Ketoleucine

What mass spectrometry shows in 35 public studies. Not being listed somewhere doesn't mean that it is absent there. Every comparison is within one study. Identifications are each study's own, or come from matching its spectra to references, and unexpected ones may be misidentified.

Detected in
  blood plasma (Homo sapiens): 4 studies
  blood serum (Homo sapiens): 4 studies
  cecal contents (Mus musculus): 2 studies
  kidney (Mus musculus): 2 studies
  liver (Mus musculus): 2 studies
  spleen (Mus musculus): 2 studies
  blood serum (Mus musculus): 2 studies
  feces (Mus musculus): 2 studies
  blood plasma (Capra hircus): 1 study
  milk (Capra hircus): 1 study
  cultured cells (Escherichia coli): 1 study
  cerebrospinal fluid (Homo sapiens): 1 study
  urine (Homo sapiens): 1 study
  saliva (Homo sapiens): 1 study
  feces (Homo sapiens): 1 study
  amniotic fluid (Homo sapiens): 1 study
  colorectal cancer cells (Homo sapiens): 1 study
  U2OS cells (Homo sapiens): 1 study
  143B cells (Homo sapiens): 1 study
  143B cells (Homo sapiens with Saccharomyces cerevisiae): 1 study
  bone marrow (Mus musculus): 1 study
  podocytes (Mus musculus): 1 study
  stress erythroid progenitors (Mus musculus): 1 study
  cerebrospinal fluid (Mus musculus): 1 study
  urine (Mus musculus): 1 study
  thymus (Mus musculus): 1 study
  feces (Mus musculus with Limosilactobacillus reuteri): 1 study
  extensor digitorum longus muscle (Mus musculus): 1 study
  soleus muscle (Mus musculus): 1 study
  heart (Mus musculus): 1 study
  skeletal muscle (Mus musculus): 1 study
  adult female worms (Schistosoma mansoni): 1 study
  seed (Vigna unguiculata): 1 study
  cecal microbiota (microbial community): 1 study

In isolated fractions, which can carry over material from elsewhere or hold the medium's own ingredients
  cultured cells, culture medium (Akkermansia muciniphila): 1 study
  cultured cells, culture medium (Bacteroides caecimuris): 1 study
  cultured cells, culture medium (Bifidobacterium animalis): 1 study
  cultured cells, culture medium (Clostridium innocuum): 1 study
  cultured cells, culture medium (Escherichia coli): 1 study
  cultured cells, culture medium (Flavonifractor plautii): 1 study
  cultured cells, culture medium (Limosilactobacillus reuteri): 1 study
  cultured cells, culture medium (Muribaculum intestinale): 1 study
  cultured cells, culture medium (Turicimonas muris): 1 study

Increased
  cecum content of 12-week-old mice | simplified microbiota colonization vs germ-free | 15x (n=8)
  cecum content of 12-week-old mice | SPF microbiota colonization vs germ-free | 6.8x (n=7)
  culture supernatant of Clostridium innocuum grown anaerobically in modified BHI broth vs uninoculated modified BHI broth processed like culture supernatants | Clostridium innocuum culture vs uninoculated medium | 1.5x (n=4)
  culture supernatant of Lactobacillus reuteri grown anaerobically in modified BHI broth vs uninoculated modified BHI broth processed like culture supernatants | Limosilactobacillus reuteri culture vs uninoculated medium | 2.1x (n=4)
  culture supernatant of Muribaculum intestinale grown anaerobically in modified BHI broth vs uninoculated modified BHI broth processed like culture supernatants | Muribaculum intestinale culture vs uninoculated medium | 5.7x (n=4)
  culture supernatant of Akkermansia muciniphila grown anaerobically in modified BHI broth vs uninoculated modified BHI broth processed like culture supernatants | Akkermansia muciniphila culture vs uninoculated medium | 17x (n=4)
  culture supernatant of Turicimonas muris grown anaerobically in modified BHI broth vs uninoculated modified BHI broth processed like culture supernatants | Turicimonas muris culture vs uninoculated medium | 5.7x (n=4)
  seeds of cowpea (Vigna unguiculata) | soaked 5 h vs control (unsoaked) seeds | 81000x (n=3)

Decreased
  culture supernatant of Enterococcus faecalis grown anaerobically in modified BHI broth vs uninoculated modified BHI broth processed like culture supernatants | Enterococcus faecalis culture vs uninoculated medium | 16x (n=4)
  culture supernatant of Acutalibacter muris grown anaerobically in modified BHI broth vs uninoculated modified BHI broth processed like culture supernatants | Acutalibacter muris culture vs uninoculated medium | 1.9x (n=4)
  culture supernatant of Enterocloster clostridioformis grown anaerobically in modified BHI broth vs uninoculated modified BHI broth processed like culture supernatants | Enterocloster clostridioformis culture vs uninoculated medium | 5.5x (n=4)
  culture supernatant of Blautia coccoides grown anaerobically in modified BHI broth vs uninoculated modified BHI broth processed like culture supernatants | Blautia coccoides culture vs uninoculated medium | 24x (n=4)
  seeds of cowpea (Vigna unguiculata) | germinated 24 h (30 °C, 6 h light, 110% water) vs soaked 5 h | 81000x (n=3)